## Cilia isolated from healthy human airway epithelial cells grown at air-liquid interface (rows 1–207 of 414)

Airway epithelial cells from healthy donors were differentiated at an air-liquid interface into a multiciliated epithelium, and their motile cilia were collected and analysed. These serve as controls for cilia from cells lacking CCDC39, a coiled-coil protein that pairs with CCDC40 to form a 'molecular ruler' along axonemal microtubules. Loss of CCDC39 disorganizes the axoneme and causes primary ciliary dyskinesia.

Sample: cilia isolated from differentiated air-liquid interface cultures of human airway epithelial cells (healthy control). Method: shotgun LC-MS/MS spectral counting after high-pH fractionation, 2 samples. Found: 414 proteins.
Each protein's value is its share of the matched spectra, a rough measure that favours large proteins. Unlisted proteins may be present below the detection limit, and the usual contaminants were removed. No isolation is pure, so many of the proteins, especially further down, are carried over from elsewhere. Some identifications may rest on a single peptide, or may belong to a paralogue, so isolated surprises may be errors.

| gene name | protein id | protein name | abundance (ppm) | found in |
| --- | --- | --- | --- | --- |
| TUBB4B | P68371 | Tubulin beta-4B chain | 60000 | 2/2 |
| TUBA1A | Q71U36 | Tubulin alpha-1A chain | 44000 | 2/2 |
| DNAH5 | Q8TE73 | Dynein axonemal heavy chain 5 | 33000 | 2/2 |
| DNAH9 | Q9NYC9 | Dynein axonemal heavy chain 9 | 23000 | 2/2 |
| TUBB | P07437 | Tubulin beta chain | 23000 | 1/2 |
| DNAH11 | Q96DT5 | Dynein axonemal heavy chain 11 | 19000 | 2/2 |
| DNAH7 | Q8WXX0 | Dynein axonemal heavy chain 7 | 17000 | 2/2 |
| DNAH10 | Q8IVF4 | Dynein axonemal heavy chain 10 | 17000 | 2/2 |
| DNAH6 | Q9C0G6 | Dynein axonemal heavy chain 6 | 15000 | 2/2 |
| DNAH1 | Q9P2D7 | Dynein axonemal heavy chain 1 | 14000 | 2/2 |
| ERICH3 | Q5RHP9 | Glutamate-rich protein 3 | 13000 | 2/2 |
| DNAH2 | Q9P225 | Dynein axonemal heavy chain 2 | 13000 | 2/2 |
| HYDIN | Q4G0P3 | Hydrocephalus-inducing protein homolog | 12000 | 2/2 |
| DNAH12 | Q6ZR08 | Dynein axonemal heavy chain 12 | 10000 | 2/2 |
| DYNC2H1 | Q8NCM8 | Cytoplasmic dynein 2 heavy chain 1 | 9600 | 2/2 |
| DNAH3 | Q8TD57 | Dynein axonemal heavy chain 3 | 8500 | 2/2 |
| IFT172 | Q9UG01 | Intraflagellar transport protein 172 homolog | 7500 | 2/2 |
| CFAP57 | Q96MR6 | Cilia- and flagella-associated protein 57 | 7300 | 2/2 |
| CFAP47 | Q6ZTR5 | Cilia- and flagella-associated protein 47 | 7000 | 2/2 |
| EFHC2 | Q5JST6 | EF-hand domain-containing family member C2 | 6500 | 2/2 |
| SAXO2 | Q658L1 | Stabilizer of axonemal microtubules 2 | 6400 | 2/2 |
| CIMAP1B | A8MYP8 | Ciliary microtubule associated protein 1B | 6300 | 2/2 |
| HSPA8 | P11142 | Heat shock cognate 71 kDa protein | 6300 | 2/2 |
| ODAD3 | A5D8V7 | Outer dynein arm-docking complex subunit 3 | 6200 | 2/2 |
| AK9 | Q5TCS8 | Adenylate kinase 9 | 6200 | 2/2 |
| ODAD2 | Q5T2S8 | Outer dynein arm-docking complex subunit 2 | 6000 | 2/2 |
| EFHC1 | Q5JVL4 | EF-hand domain-containing protein 1 | 5900 | 2/2 |
| MLF1 | P58340 | Myeloid leukemia factor 1 | 5900 | 2/2 |
| CFAP58 | Q5T655 | Cilia- and flagella-associated protein 58 | 5600 | 2/2 |
| CCDC170 | Q8IYT3 | Coiled-coil domain-containing protein 170 | 5400 | 2/2 |
| CFAP44 | Q96MT7 | Cilia- and flagella-associated protein 44 | 5300 | 2/2 |
| SPEF2 | Q9C093 | Sperm flagellar protein 2 | 5300 | 2/2 |
| FHAD1 | B1AJZ9 | Forkhead-associated domain-containing protein 1 | 5200 | 2/2 |
| ODAD4 | Q96NG3 | Outer dynein arm-docking complex subunit 4 | 5100 | 2/2 |
| ODAD1 | Q96M63 | Outer dynein arm-docking complex subunit 1 | 5100 | 2/2 |
| VCP | P55072 | Transitional endoplasmic reticulum ATPase | 5100 | 2/2 |
| CFAP52 | Q8N1V2 | Cilia- and flagella-associated protein 52 | 5000 | 2/2 |
| DNAJB6 | O75190 | DnaJ homolog subfamily B member 6 | 4900 | 2/2 |
| DNAI1 | Q9UI46 | Dynein axonemal intermediate chain 1 | 4900 | 2/2 |
| CCDC40 | Q4G0X9 | Coiled-coil domain-containing protein 40 | 4700 | 2/2 |
| SPAG17 | Q6Q759 | Sperm-associated antigen 17 | 4600 | 2/2 |
| RSPH4A | Q5TD94 | Radial spoke head protein 4 homolog A | 4600 | 2/2 |
| DNALI1 | O14645 | Axonemal dynein light intermediate polypeptide 1 | 4600 | 2/2 |
| EFHB | Q8N7U6 | EF-hand domain-containing family member B | 4600 | 2/2 |
| HSPA1A | P0DMV8 | Heat shock 70 kDa protein 1A | 4500 | 2/2 |
| ACTB | P60709 | Actin, cytoplasmic 1 | 4500 | 2/2 |
| TEKT2 | Q9UIF3 | Tektin-2 | 4300 | 2/2 |
| CFAP43 | Q8NDM7 | Cilia- and flagella-associated protein 43 | 4300 | 2/2 |
| ADGB | Q8N7X0 | Androglobin | 4300 | 2/2 |
| TEKT1 | Q969V4 | Tektin-1 | 4200 | 2/2 |
| CFAP45 | Q9UL16 | Cilia- and flagella-associated protein 45 | 4200 | 2/2 |
| CFAP65 | Q6ZU64 | Cilia- and flagella-associated protein 65 | 4200 | 2/2 |
| CCDC39 | Q9UFE4 | Coiled-coil domain-containing protein 39 | 4200 | 2/2 |
| C1orf87 | Q8N0U7 | Uncharacterized protein C1orf87 | 4200 | 2/2 |
| RSPH9 | Q9H1X1 | Radial spoke head protein 9 homolog | 4200 | 2/2 |
| CFAP77 | Q6ZQR2 | Cilia- and flagella-associated protein 77 | 4000 | 2/2 |
| AK8 | Q96MA6 | Adenylate kinase 8 | 4000 | 2/2 |
| TEKT4 | Q8WW24 | Tektin-4 | 3900 | 2/2 |
| RP1 | P56715 | Oxygen-regulated protein 1 | 3900 | 2/2 |
| AK7 | Q96M32 | Adenylate kinase 7 | 3900 | 2/2 |
| MYO1D | O94832 | Unconventional myosin-Id | 3700 | 2/2 |
| CFAP251 | Q8TBY9 | Cilia- and flagella-associated protein 251 | 3700 | 2/2 |
| CFAP54 | Q96N23 | Cilia- and flagella-associated protein 54 | 3700 | 2/2 |
| ANXA1 | P04083 | Annexin A1 | 3700 | 2/2 |
| DNAI2 | Q9GZS0 | Dynein axonemal intermediate chain 2 | 3700 | 2/2 |
| MNS1 | Q8NEH6 | Meiosis-specific nuclear structural protein 1 | 3600 | 2/2 |
| GAS8 | O95995 | Dynein regulatory complex subunit 4 | 3500 | 2/2 |
| SPAG6 | O75602 | Sperm-associated antigen 6 | 3500 | 2/2 |
| CFAP70 | Q5T0N1 | Cilia- and flagella-associated protein 70 | 3500 | 2/2 |
| ANKEF1 | Q9NU02 | Ankyrin repeat and EF-hand domain-containing protein 1 | 3400 | 2/2 |
| CFAP210 | Q0VFZ6 | Cilia- and flagella- associated protein 210 | 3400 | 2/2 |
| CCDC13 | Q8IYE1 | Coiled-coil domain-containing protein 13 | 3400 | 2/2 |
| BPIFB1 | Q8TDL5 | BPI fold-containing family B member 1 | 3400 | 2/2 |
| ARMC3 | Q5W041 | Armadillo repeat-containing protein 3 | 3300 | 2/2 |
| ANXA2 | P07355 | Annexin A2 | 3300 | 2/2 |
| DRC7 | Q8IY82 | Dynein regulatory complex subunit 7 | 3200 | 2/2 |
| CFAP157 | Q5JU67 | Cilia- and flagella-associated protein 157 | 3200 | 2/2 |
| EFCAB6 | Q5THR3 | EF-hand calcium-binding domain-containing protein 6 | 3200 | 2/2 |
| NME7 | Q9Y5B8 | Nucleoside diphosphate kinase homolog 7 | 3200 | 2/2 |
| DCDC2B | A2VCK2 | Doublecortin domain-containing protein 2B | 3100 | 2/2 |
| DNAI4 | Q5VTH9 | Dynein axonemal intermediate chain 4 | 3100 | 2/2 |
| IQCA1 | Q86XH1 | Dynein regulatory complex protein 11 | 3000 | 2/2 |
| CCDC17 | Q96LX7 | Coiled-coil domain-containing protein 17 | 3000 | 2/2 |
| CFAP61 | Q8NHU2 | Cilia- and flagella-associated protein 61 | 3000 | 2/2 |
| IFT56 | A0AVF1 | Intraflagellar transport protein 56 | 3000 | 2/2 |
| CFAP46 | Q8IYW2 | Cilia- and flagella-associated protein 46 | 3000 | 2/2 |
| DYNLT4 | Q5JR98 | Dynein light chain Tctex-type 4 | 3000 | 2/2 |
| DRC1 | Q96MC2 | Dynein regulatory complex protein 1 | 2900 | 2/2 |
| IFT81 | Q8WYA0 | Intraflagellar transport protein 81 homolog | 2900 | 2/2 |
| IFT74 | Q96LB3 | Intraflagellar transport protein 74 homolog | 2900 | 2/2 |
| DNAJB13 | P59910 | DnaJ homolog subfamily B member 13 | 2800 | 2/2 |
| DNAI3 | Q8IWG1 | Dynein axonemal intermediate chain 3 | 2800 | 2/2 |
| CFAP91 | Q7Z4T9 | Cilia- and flagella-associated protein 91 | 2800 | 2/2 |
| SPACA9 | Q96E40 | Sperm acrosome-associated protein 9 | 2700 | 2/2 |
| RIBC2 | Q9H4K1 | RIB43A-like with coiled-coils protein 2 | 2700 | 2/2 |
| RSPH14 | Q9UHP6 | Radial spoke head 14 homolog | 2700 | 2/2 |
| CIMIP2B | A8MTA8 | Ciliary microtubule inner protein 2B | 2700 | 2/2 |
| IFT140 | Q96RY7 | Intraflagellar transport protein 140 homolog | 2700 | 2/2 |
| VWA3B | Q502W6 | von Willebrand factor A domain-containing protein 3B | 2600 | 2/2 |
| IQUB | Q8NA54 | IQ motif and ubiquitin-like domain-containing protein | 2600 | 2/2 |
| KIF19 | Q2TAC6 | Kinesin-like protein KIF19 | 2600 | 2/2 |
| ALOX15 | P16050 | Polyunsaturated fatty acid lipoxygenase ALOX15 | 2600 | 2/2 |
| IQCD | Q96DY2 | Dynein regulatory complex protein 10 | 2600 | 2/2 |
| CFAP53 | Q96M91 | Cilia- and flagella-associated protein 53 | 2600 | 2/2 |
| LRRC23 | Q53EV4 | Leucine-rich repeat-containing protein 23 | 2600 | 2/2 |
| IFT88 | Q13099 | Intraflagellar transport protein 88 homolog | 2600 | 2/2 |
| IFT80 | Q9P2H3 | Intraflagellar transport protein 80 homolog | 2600 | 2/2 |
| ENKUR | Q8TC29 | Enkurin | 2600 | 2/2 |
| KIF9 | Q9HAQ2 | Kinesin-like protein KIF9 | 2600 | 2/2 |
| NME9 | Q86XW9 | Thioredoxin domain-containing protein 6 | 2500 | 2/2 |
| TEKT3 | Q9BXF9 | Tektin-3 | 2500 | 2/2 |
| ROPN1L | Q96C74 | Ropporin-1-like protein | 2500 | 2/2 |
| RSPH1 | Q8WYR4 | Radial spoke head 1 homolog | 2500 | 2/2 |
| PRKAR2A | P13861 | cAMP-dependent protein kinase type II-alpha regulatory subunit | 2500 | 2/2 |
| CCDC65 | Q8IXS2 | Dynein regulatory complex subunit 2 | 2500 | 2/2 |
| CFAP206 | Q8IYR0 | Cilia- and flagella-associated protein 206 | 2500 | 2/2 |
| CFAP20 | Q9Y6A4 | Cilia- and flagella-associated protein 20 | 2500 | 2/2 |
| RSPH3 | Q86UC2 | Radial spoke head protein 3 homolog | 2400 | 2/2 |
| DNAI7 | Q6TDU7 | Dynein axonemal intermediate chain 7 | 2400 | 2/2 |
| MDH1B | Q5I0G3 | Putative malate dehydrogenase 1B | 2400 | 2/2 |
| CFAP69 | A5D8W1 | Cilia- and flagella-associated protein 69 | 2400 | 2/2 |
| DTHD1 | Q6ZMT9 | Death domain-containing protein 1 | 2300 | 2/2 |
| UBXN11 | Q5T124 | UBX domain-containing protein 11 | 2300 | 2/2 |
| KRT19 | P08727 | Keratin, type I cytoskeletal 19 | 2300 | 2/2 |
| PACRG | Q96M98 | Parkin coregulated gene protein | 2200 | 2/2 |
| YWHAE | P62258 | 14-3-3 protein epsilon | 2200 | 2/2 |
| CCDC180 | Q9P1Z9 | Coiled-coil domain-containing protein 180 | 2200 | 2/2 |
| EFCAB7 | A8K855 | EF-hand calcium-binding domain-containing protein 7 | 2200 | 2/2 |
| EZR | P15311 | Ezrin | 2200 | 2/2 |
| CFAP97 | Q9P2B7 | Cilia- and flagella-associated protein 97 | 2200 | 2/2 |
| CCDC78 | A2IDD5 | Coiled-coil domain-containing protein 78 | 2200 | 2/2 |
| IFT70A | Q86WT1 | Intraflagellar transport protein 70A | 2100 | 2/2 |
| VWA3A | A6NCI4 | von Willebrand factor A domain-containing protein 3A | 2100 | 2/2 |
| CCDC181 | Q5TID7 | Coiled-coil domain-containing protein 181 | 2100 | 2/2 |
| SAXO4 | Q7Z5V6 | Stabilizer of axonemal microtubules 4 | 2100 | 2/2 |
| PIGR | P01833 | Polymeric immunoglobulin receptor | 2000 | 2/2 |
| DLEC1 | Q9Y238 | Deleted in lung and esophageal cancer protein 1 | 2000 | 2/2 |
| IFT70B | Q8N4P2 | Intraflagellar transport protein 70B | 2000 | 2/2 |
| IFT122 | Q9HBG6 | Intraflagellar transport protein 122 homolog | 2000 | 2/2 |
| KIAA2012 | Q0VF49 | Uncharacterized protein KIAA2012 | 2000 | 2/2 |
| TRAF3IP1 | Q8TDR0 | TRAF3-interacting protein 1 | 2000 | 2/2 |
| RGS22 | Q8NE09 | Regulator of G-protein signaling 22 | 1900 | 2/2 |
| ANXA11 | P50995 | Annexin A11 | 1900 | 2/2 |
| SAMD15 | Q9P1V8 | Sterile alpha motif domain-containing protein 15 | 1900 | 2/2 |
| SEPTIN9 | Q9UHD8 | Septin-9 | 1900 | 2/2 |
| YWHAZ | P63104 | 14-3-3 protein zeta/delta | 1900 | 2/2 |
| CFAP74 | Q9C0B2 | Cilia- and flagella-associated protein 74 | 1900 | 2/2 |
| DRC3 | Q9H069 | Dynein regulatory complex subunit 3 | 1900 | 2/2 |
| MLF2 | Q15773 | Myeloid leukemia factor 2 | 1900 | 2/2 |
| DYNLRB2 | Q8TF09 | Dynein light chain roadblock-type 2 | 1900 | 2/2 |
| CFAP184 | Q2M329 | Cilia- and flagella-associated protein 184 | 1800 | 2/2 |
| PRDX1 | Q06830 | Peroxiredoxin-1 | 1800 | 2/2 |
| CFAP161 | Q6P656 | Cilia- and flagella-associated protein 161 | 1800 | 2/2 |
| IFT52 | Q9Y366 | Intraflagellar transport protein 52 homolog | 1800 | 2/2 |
| LCA5 | Q86VQ0 | Lebercilin | 1800 | 2/2 |
| PPP2R1A | P30153 | Serine/threonine-protein phosphatase 2A 65 kDa regulatory subunit A alpha isoform | 1800 | 2/2 |
| SPAG8 | Q99932 | Sperm-associated antigen 8 | 1800 | 2/2 |
| BPIFA1 | Q9NP55 | BPI fold-containing family A member 1 | 1800 | 2/2 |
| SPEF1 | Q9Y4P9 | Sperm flagellar protein 1 | 1800 | 2/2 |
| TTN | Q8WZ42 | Titin | 1700 | 2/2 |
| IQCG | Q9H095 | Dynein regulatory complex protein 9 | 1700 | 2/2 |
| ZMYND12 | Q9H0C1 | Zinc finger MYND domain-containing protein 12 | 1700 | 2/2 |
| ALDH3B1 | P43353 | Aldehyde dehydrogenase family 3 member B1 | 1700 | 2/2 |
| IFT57 | Q9NWB7 | Intraflagellar transport protein 57 homolog | 1700 | 2/2 |
| CFAP276 | Q5T5A4 | Cilia- and flagella-associated protein 276 | 1700 | 2/2 |
| MYCBPAP | Q8TBZ2 | MYCBP-associated protein | 1600 | 2/2 |
| WDR35 | Q9P2L0 | WD repeat-containing protein 35 | 1600 | 2/2 |
| CFAP263 | Q9H0I3 | Cilia- and flagella-associated protein 263 | 1600 | 2/2 |
| FAM81B | Q96LP2 | Protein FAM81B | 1600 | 2/2 |
| ALDH1A1 | P00352 | Aldehyde dehydrogenase 1A1 | 1600 | 2/2 |
| CLUAP1 | Q96AJ1 | Clusterin-associated protein 1 | 1600 | 2/2 |
| RSPH10B2 | B2RC85 | Radial spoke head 10 homolog B2 | 1500 | 2/2 |
| EEF1A1 | P68104 | Elongation factor 1-alpha 1 | 1500 | 2/2 |
| WDR19 | Q8NEZ3 | WD repeat-containing protein 19 | 1500 | 2/2 |
| CFAP73 | A6NFT4 | Cilia- and flagella-associated protein 73 | 1500 | 2/2 |
| WDR47 | O94967 | WD repeat-containing protein 47 | 1500 | 2/2 |
| IQCE | Q6IPM2 | IQ domain-containing protein E | 1500 | 2/2 |
| TPPP3 | Q9BW30 | Tubulin polymerization-promoting protein family member 3 | 1500 | 2/2 |
| PPP2R5A | Q15172 | Serine/threonine-protein phosphatase 2A 56 kDa regulatory subunit alpha isoform | 1500 | 2/2 |
| CLXN | Q9HAE3 | Calaxin | 1500 | 2/2 |
| LRGUK | Q96M69 | Leucine-rich repeat and guanylate kinase domain-containing protein | 1500 | 2/2 |
| CFAP107 | Q8N1D5 | Cilia- and flagella-associated protein 107 | 1400 | 2/2 |
| CFAP100 | Q494V2 | Cilia- and flagella-associated protein 100 | 1400 | 2/2 |
| LRRC34 | Q8IZ02 | Leucine-rich repeat-containing protein 34 | 1400 | 2/2 |
| RIBC1 | Q8N443 | RIB43A-like with coiled-coils protein 1 | 1400 | 2/2 |
| C7orf57 | Q8NEG2 | Uncharacterized protein C7orf57 | 1400 | 2/2 |
| PPIL6 | Q8IXY8 | Probable inactive peptidyl-prolyl cis-trans isomerase-like 6 | 1400 | 2/2 |
| CCDC146 | Q8IYE0 | Coiled-coil domain-containing protein 146 | 1400 | 2/2 |
| SPA17 | Q15506 | Sperm surface protein Sp17 | 1400 | 2/2 |
| PIERCE1 | Q5BN46 | Piercer of microtubule wall 1 protein | 1400 | 2/2 |
| ALDH3A1 | P30838 | Aldehyde dehydrogenase, dimeric NADP-preferring | 1300 | 2/2 |
| DYDC2 | Q96IM9 | DPY30 domain-containing protein 2 | 1300 | 2/2 |
| SEPTIN7 | Q16181 | Septin-7 | 1300 | 2/2 |
| CLU | P10909 | Clusterin | 1300 | 2/2 |
| CSPP1 | Q1MSJ5 | Centrosome and spindle pole-associated protein 1 | 1300 | 2/2 |
| YWHAH | Q04917 | 14-3-3 protein eta | 1300 | 2/2 |
| CILK1 | Q9UPZ9 | Serine/threonine-protein kinase ICK | 1300 | 2/2 |
| NME5 | P56597 | Nucleoside diphosphate kinase homolog 5 | 1300 | 2/2 |
| YWHAQ | P27348 | 14-3-3 protein theta | 1300 | 2/2 |
| FLOT1 | O75955 | Flotillin-1 | 1300 | 2/2 |
| STOM | P27105 | Stomatin | 1200 | 2/2 |
| FLOT2 | Q14254 | Flotillin-2 | 1200 | 2/2 |
| LRRC18 | Q8N456 | Leucine-rich repeat-containing protein 18 | 1200 | 2/2 |
| MYCBP | Q99417 | c-Myc-binding protein | 1200 | 2/2 |
| C2orf81 | A6NN90 | Uncharacterized protein C2orf81 | 1200 | 2/2 |
| PPP1CB | P62140 | Serine/threonine-protein phosphatase PP1-beta catalytic subunit | 1200 | 2/2 |
| DYNC2I1 | Q8WVS4 | Cytoplasmic dynein 2 intermediate chain 1 | 1200 | 2/2 |

The list is dominated by tubulins and axonemal dynein heavy chains, including the outer-arm motors DNAH5, DNAH9 and DNAH11 and several inner-arm heavy chains. The four outer dynein arm docking complex subunits (ODAD1–4), CCDC40, tektins, radial spoke head protein RSPH4A and many cilia- and flagella-associated proteins follow. Spectral counts favour very large proteins, so the high ranks of the roughly 500 kDa dynein heavy chains partly reflect their size.